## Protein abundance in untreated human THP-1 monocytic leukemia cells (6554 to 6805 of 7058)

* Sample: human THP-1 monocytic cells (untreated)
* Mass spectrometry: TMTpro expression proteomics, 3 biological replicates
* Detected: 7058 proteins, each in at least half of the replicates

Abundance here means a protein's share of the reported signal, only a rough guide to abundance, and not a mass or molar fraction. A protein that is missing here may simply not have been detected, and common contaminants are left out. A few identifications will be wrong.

gene	description	amount (ppm)	found_in
GBA2	Non-lysosomal glucosylceramidase	0.66	3/3
MRM1	rRNA methyltransferase 1, mitochondrial	0.66	3/3
GRAMD1B	Protein Aster-B	0.65	3/3
TATDN2	3'-5' RNA nuclease TATDN2	0.65	3/3
TRABD	TraB domain-containing protein	0.65	3/3
CTNNA2	Catenin alpha-2	0.65	3/3
KATNB1	Katanin p80 WD40 repeat-containing subunit B1	0.65	3/3
ZBTB40	Zinc finger and BTB domain-containing protein 40	0.65	3/3
CHST3	Carbohydrate sulfotransferase 3	0.64	3/3
LAPTM5	Lysosomal-associated transmembrane protein 5	0.64	3/3
DNAJB2	DnaJ homolog subfamily B member 2	0.64	3/3
EPHB1	Ephrin type-B receptor 1	0.64	3/3
ING2	Inhibitor of growth protein 2	0.64	3/3
KIAA0753	Protein moonraker	0.63	3/3
TRAF3IP2	E3 ubiquitin ligase TRAF3IP2	0.63	3/3
CFAP36	Cilia- and flagella-associated protein 36	0.63	3/3
ZNF14	Zinc finger protein 14	0.63	3/3
IFIT5	Interferon-induced protein with tetratricopeptide repeats 5	0.63	3/3
PBLD	Phenazine biosynthesis-like domain-containing protein	0.63	3/3
TRAF3	TNF receptor-associated factor 3	0.62	3/3
GPN2	GPN-loop GTPase 2	0.62	3/3
RIOK3	Serine/threonine-protein kinase RIO3	0.62	3/3
E2F5	Transcription factor E2F5	0.62	3/3
C16orf87	UPF0547 protein C16orf87	0.62	3/3
ZFYVE26	Zinc finger FYVE domain-containing protein 26	0.62	3/3
SMG6	Telomerase-binding protein EST1A	0.62	3/3
HDAC7	Histone deacetylase 7	0.62	3/3
SKI	Ski oncogene	0.61	3/3
IFNA1	Interferon alpha-1/13	0.61	3/3
PLEKHG3	Pleckstrin homology domain-containing family G member 3	0.61	3/3
RETREG2	Reticulophagy regulator 2	0.61	3/3
NCBP2AS2	Protein NCBP2AS2	0.61	3/3
PIEZO1	Piezo-type mechanosensitive ion channel component 1	0.6	3/3
ZNF93	Zinc finger protein 93	0.6	3/3
CETN3	Centrin-3	0.6	3/3
ZNF724	Zinc finger protein 724	0.6	3/3
PIGU	GPI-anchor transamidase component PIGU	0.6	3/3
MMTAG2	Multiple myeloma tumor-associated protein 2	0.6	3/3
CBFA2T3	Protein CBFA2T3	0.6	3/3
ITGB5	Integrin beta-5	0.6	3/3
RAB33B	Ras-related protein Rab-33B	0.6	3/3
IDUA	Alpha-L-iduronidase	0.6	3/3
CDK19	Cyclin-dependent kinase 19	0.6	3/3
RNASE3	Eosinophil cationic protein	0.59	3/3
AKIRIN2	Akirin-2	0.59	3/3
PIPOX	Peroxisomal sarcosine oxidase	0.59	3/3
CHLSN	Protein cholesin	0.59	3/3
ABCB8	Mitochondrial potassium channel ATP-binding subunit	0.59	3/3
ELF4	ETS-related transcription factor Elf-4	0.59	3/3
NADK	NAD kinase	0.59	3/3
BPIFB1	BPI fold-containing family B member 1	0.59	3/3
ZNF627	Zinc finger protein 627	0.58	3/3
UNC5C	Netrin receptor UNC5C	0.58	3/3
SNRNP48	U11/U12 small nuclear ribonucleoprotein 48 kDa protein	0.58	3/3
RASAL3	RAS protein activator like-3	0.58	3/3
SMYD3	Histone-lysine N-methyltransferase SMYD3	0.58	3/3
ZBTB24	Zinc finger and BTB domain-containing protein 24	0.58	3/3
MED13	Mediator of RNA polymerase II transcription subunit 13	0.58	3/3
FPGT	Fucose-1-phosphate guanylyltransferase	0.58	3/3
GPAT4	Glycerol-3-phosphate acyltransferase 4	0.58	3/3
EML1	Echinoderm microtubule-associated protein-like 1	0.58	3/3
PDZD11	PDZ domain-containing protein 11	0.57	3/3
EIF2AK3	Eukaryotic translation initiation factor 2-alpha kinase 3	0.57	3/3
ZNF329	Zinc finger protein 329	0.57	2/3
TNFRSF1A	Tumor necrosis factor receptor superfamily member 1A	0.57	3/3
SLC39A11	Zinc transporter ZIP11	0.57	3/3
EAPP	E2F-associated phosphoprotein	0.57	3/3
SH2B1	SH2B adapter protein 1	0.57	3/3
TMEM168	Transmembrane protein 168	0.57	3/3
ZNF623	Zinc finger protein 623	0.57	3/3
ELAC1	Zinc phosphodiesterase ELAC protein 1	0.56	3/3
KBTBD4	Kelch repeat and BTB domain-containing protein 4	0.56	3/3
CD302	CD302 antigen	0.56	3/3
VSIR	V-type immunoglobulin domain-containing suppressor of T-cell activation	0.56	3/3
HOXA10	Homeobox protein Hox-A10	0.56	3/3
LDLRAP1	Low density lipoprotein receptor adapter protein 1	0.55	3/3
TMEM39B	Transmembrane protein 39B	0.55	3/3
BHMT	Betaine--homocysteine S-methyltransferase 1	0.55	3/3
KBTBD7	Kelch repeat and BTB domain-containing protein 7	0.55	3/3
RNPC3	RNA-binding region-containing protein 3	0.55	3/3
CLK2	Dual specificity protein kinase CLK2	0.55	3/3
JADE2	E3 ubiquitin-protein ligase Jade-2	0.55	3/3
UPF3A	Regulator of nonsense transcripts 3A	0.55	3/3
FUCA2	Plasma alpha-L-fucosidase	0.55	3/3
COG8	Conserved oligomeric Golgi complex subunit 8	0.54	3/3
CEP170B	Centrosomal protein of 170 kDa protein B	0.54	3/3
HPS3	BLOC-2 complex member HPS3	0.54	3/3
ACSS3	Acyl-CoA synthetase short-chain family member 3, mitochondrial	0.54	3/3
MTURN	Maturin	0.54	3/3
ADGRE2	Adhesion G protein-coupled receptor E2	0.53	3/3
FGGY	FGGY carbohydrate kinase domain-containing protein	0.53	3/3
SCAPER	S phase cyclin A-associated protein in the endoplasmic reticulum	0.53	3/3
EPC1	Enhancer of polycomb homolog 1	0.53	3/3
DNLZ	DNL-type zinc finger protein	0.53	3/3
SOS1	Son of sevenless homolog 1	0.53	3/3
PANK1	Pantothenate kinase 1	0.53	3/3
NEMP1	Nuclear envelope integral membrane protein 1	0.53	3/3
TRIM27	Zinc finger protein RFP	0.53	3/3
PIMREG	Protein PIMREG	0.53	3/3
LRRK1	Leucine-rich repeat serine/threonine-protein kinase 1	0.53	3/3
CTDSP1	Carboxy-terminal domain RNA polymerase II polypeptide A small phosphatase 1	0.52	3/3
POGK	Pogo transposable element with KRAB domain	0.52	3/3
ZNF669	Zinc finger protein 669	0.52	3/3
MSRB3	Methionine-R-sulfoxide reductase B3	0.52	3/3
ATP1B1	Sodium/potassium-transporting ATPase subunit beta-1	0.52	3/3
ALKBH7	Alpha-ketoglutarate-dependent dioxygenase alkB homolog 7, mitochondrial	0.52	3/3
FRMD4B	FERM domain-containing protein 4B	0.51	3/3
MGME1	Mitochondrial genome maintenance exonuclease 1	0.51	3/3
MT1L	Metallothionein-1L	0.51	3/3
ASCC2	Activating signal cointegrator 1 complex subunit 2	0.51	3/3
TCEAL3	Transcription elongation factor A protein-like 3	0.51	3/3
CD14	Monocyte differentiation antigen CD14	0.5	3/3
HELB	DNA helicase B	0.5	3/3
CEP44	Centrosomal protein of 44 kDa	0.5	3/3
DERL2	Derlin-2	0.5	3/3
ZNF597	Zinc finger protein 597	0.5	3/3
FCSK	L-fucose kinase	0.5	3/3
NFATC3	Nuclear factor of activated T-cells, cytoplasmic 3	0.5	3/3
RITA1	RBPJ-interacting and tubulin-associated protein 1	0.5	3/3
PLEKHA3	Pleckstrin homology domain-containing family A member 3	0.49	3/3
ATG101	Autophagy-related protein 101	0.49	3/3
ZNF200	Zinc finger protein 200	0.49	3/3
GAB2	GRB2-associated-binding protein 2	0.49	3/3
SYNM	Synemin	0.49	3/3
ALAS1	5-aminolevulinate synthase, non-specific, mitochondrial	0.49	3/3
GAB1	GRB2-associated-binding protein 1	0.49	3/3
MAST3	Microtubule-associated serine/threonine-protein kinase 3	0.49	3/3
BDP1	Transcription factor TFIIIB component B'' homolog	0.48	3/3
SHPRH	E3 ubiquitin-protein ligase SHPRH	0.48	3/3
AKNA	Microtubule organization protein AKNA	0.48	3/3
AGO4	Protein argonaute-4	0.48	3/3
NME4	Nucleoside diphosphate kinase, mitochondrial	0.48	3/3
ALG13	UDP-N-acetylglucosamine transferase subunit ALG13	0.48	3/3
INO80B	INO80 complex subunit B	0.48	3/3
FANCG	Fanconi anemia group G protein	0.48	3/3
TCEA2	Transcription elongation factor A protein 2	0.47	3/3
AK4	Adenylate kinase 4, mitochondrial	0.47	3/3
RALGAPA1	Ral GTPase-activating protein subunit alpha-1	0.47	3/3
ACACB	Acetyl-CoA carboxylase 2	0.47	3/3
ZFAT	Zinc finger protein ZFAT	0.47	3/3
ENGASE	Cytosolic endo-beta-N-acetylglucosaminidase	0.47	3/3
WASH6P	WAS protein family homolog 6	0.47	3/3
DPY30	Protein dpy-30 homolog	0.47	3/3
MAPK12	Mitogen-activated protein kinase 12	0.47	3/3
CCNDBP1	Cyclin-D1-binding protein 1	0.47	3/3
CRMP1	Dihydropyrimidinase-related protein 1	0.46	3/3
HSP90AB3P	Putative heat shock protein HSP 90-beta-3	0.46	3/3
CDIN1	CDAN1-interacting nuclease 1	0.46	3/3
ZBTB9	Zinc finger and BTB domain-containing protein 9	0.46	3/3
JARID2	Protein Jumonji	0.46	3/3
COL23A1	Collagen alpha-1(XXIII) chain	0.45	3/3
NIPA2	Magnesium transporter NIPA2	0.45	3/3
AR	Androgen receptor	0.45	3/3
HS2ST1	Heparan sulfate 2-O-sulfotransferase 1	0.45	3/3
ELP5	Elongator complex protein 5	0.45	3/3
CFAP97	Cilia- and flagella-associated protein 97	0.45	3/3
DONSON	Protein downstream neighbor of Son	0.45	3/3
ENTPD5	Nucleoside diphosphate phosphatase ENTPD5	0.45	3/3
MAPK8	Mitogen-activated protein kinase 8	0.45	3/3
ASXL1	Polycomb group protein ASXL1	0.45	3/3
ZFYVE1	Zinc finger FYVE domain-containing protein 1	0.45	3/3
ACTMAP	Actin maturation protease	0.45	3/3
ERCC4	DNA repair endonuclease XPF	0.45	3/3
SMYD4	Protein-lysine N-methyltransferase SMYD4	0.45	3/3
ZNF98	Zinc finger protein 98	0.44	3/3
COLEC10	Collectin-10	0.44	3/3
FOXK2	Forkhead box protein K2	0.44	3/3
FAM193A	Protein FAM193A	0.44	3/3
TOR2A	Torsin-2A	0.44	3/3
E2F3	Transcription factor E2F3	0.44	3/3
ZZZ3	ZZ-type zinc finger-containing protein 3	0.44	3/3
POLE2	DNA polymerase epsilon subunit 2	0.44	3/3
ACD	Adrenocortical dysplasia protein homolog	0.44	3/3
GPR180	Integral membrane protein GPR180	0.43	3/3
AGA	N(4)-(beta-N-acetylglucosaminyl)-L-asparaginase	0.43	3/3
CENPK	Centromere protein K	0.43	3/3
MARCHF6	E3 ubiquitin-protein ligase MARCHF6	0.43	3/3
ITGB7	Integrin beta-7	0.43	3/3
TRPC4AP	Short transient receptor potential channel 4-associated protein	0.43	3/3
MED11	Mediator of RNA polymerase II transcription subunit 11	0.43	3/3
MFAP3	Microfibril-associated glycoprotein 3	0.43	3/3
AGTPBP1	Cytosolic carboxypeptidase 1	0.43	3/3
NUDT6	Nucleoside diphosphate-linked moiety X motif 6	0.43	3/3
MIB2	E3 ubiquitin-protein ligase MIB2	0.42	3/3
AEBP2	Zinc finger protein AEBP2	0.42	3/3
MAN1B1	Endoplasmic reticulum mannosyl-oligosaccharide 1,2-alpha-mannosidase	0.42	3/3
BAHCC1	BAH and coiled-coil domain-containing protein 1	0.42	3/3
LRR1	Leucine-rich repeat protein 1	0.42	3/3
ZHX2	Zinc fingers and homeoboxes protein 2	0.42	3/3
NBPF9	NBPF family member NBPF9	0.42	3/3
SNX16	Sorting nexin-16	0.42	3/3
RNF5	E3 ubiquitin-protein ligase RNF5	0.42	3/3
THAP12	52 kDa repressor of the inhibitor of the protein kinase	0.41	3/3
MOSPD2	Motile sperm domain-containing protein 2	0.41	3/3
TIFA	TRAF-interacting protein with FHA domain-containing protein A	0.41	3/3
WIPF2	WAS/WASL-interacting protein family member 2	0.41	3/3
USP12	Ubiquitin carboxyl-terminal hydrolase 12	0.41	3/3
ABHD15	Protein ABHD15	0.41	3/3
BCL9L	B-cell CLL/lymphoma 9-like protein	0.41	3/3
DEPDC5	GATOR1 complex protein DEPDC5	0.41	3/3
GDPGP1	GDP-D-glucose phosphorylase 1	0.41	3/3
TERF1	Telomeric repeat-binding factor 1	0.41	3/3
NR2F6	Nuclear receptor subfamily 2 group F member 6	0.41	3/3
R3HDM4	R3H domain-containing protein 4	0.4	3/3
UBN2	Ubinuclein-2	0.4	3/3
FUCA1	Tissue alpha-L-fucosidase	0.4	3/3
ATG2A	Autophagy-related protein 2 homolog A	0.4	3/3
ERCC8	DNA excision repair protein ERCC-8	0.4	3/3
APOL1	Apolipoprotein L1	0.4	3/3
LDAH	Lipid droplet-associated hydrolase	0.4	3/3
MSI1	RNA-binding protein Musashi homolog 1	0.4	3/3
RGN	Regucalcin	0.4	3/3
PTCD2	Pentatricopeptide repeat-containing protein 2, mitochondrial	0.4	3/3
SP4	Transcription factor Sp4	0.39	3/3
DENND1B	DENN domain-containing protein 1B	0.39	3/3
PTPRM	Receptor-type tyrosine-protein phosphatase mu	0.39	3/3
KCNK10	Potassium channel subfamily K member 10	0.39	3/3
TMLHE	Trimethyllysine dioxygenase, mitochondrial	0.39	3/3
RNF187	E3 ubiquitin-protein ligase RNF187	0.39	3/3
RYR2	Ryanodine receptor 2	0.39	3/3
IFT57	Intraflagellar transport protein 57 homolog	0.39	3/3
MALT1	Mucosa-associated lymphoid tissue lymphoma translocation protein 1	0.39	3/3
CEP162	Centrosomal protein of 162 kDa	0.39	3/3
NAV3	Neuron navigator 3	0.39	3/3
PDK2	[Pyruvate dehydrogenase (acetyl-transferring)] kinase isozyme 2, mitochondrial	0.39	3/3
CGN	Cingulin	0.39	3/3
CEP63	Centrosomal protein of 63 kDa	0.38	3/3
ZNF462	Zinc finger protein 462	0.38	3/3
ARSD	Arylsulfatase D	0.38	3/3
BPGM	Bisphosphoglycerate mutase	0.38	3/3
PARVA	Alpha-parvin	0.38	3/3
CLCN3	H(+)/Cl(-) exchange transporter 3	0.38	3/3
SSH1	Protein phosphatase Slingshot homolog 1	0.38	3/3
RC3H2	Roquin-2	0.38	3/3
PTGS1	Prostaglandin G/H synthase 1	0.38	3/3
AFF3	AF4/FMR2 family member 3	0.38	3/3
HMGXB3	HMG domain-containing protein 3	0.38	3/3
ARL6IP5	PRA1 family protein 3	0.37	3/3
CYBB	NADPH oxidase 2	0.37	3/3
MNT	Max-binding protein MNT	0.37	3/3
LLGL1	Lethal(2) giant larvae protein homolog 1	0.37	3/3
USP46	Ubiquitin carboxyl-terminal hydrolase 46	0.37	3/3
NDOR1	NADPH-dependent diflavin oxidoreductase 1	0.37	3/3
ZNF276	Zinc finger protein 276	0.37	3/3
ARHGAP21	Rho GTPase-activating protein 21	0.36	3/3
ZNF195	Zinc finger protein 195	0.36	3/3
ATG2B	Autophagy-related protein 2 homolog B	0.36	2/3
DNHD1	Dynein heavy chain domain-containing protein 1	0.36	3/3
RTN1	Reticulon-1	0.36	3/3
ADNP2	Activity-dependent neuroprotector homeobox protein 2	0.36	3/3
SESN1	Sestrin-1	0.36	3/3
SUV39H2	Histone-lysine N-methyltransferase SUV39H2	0.36	3/3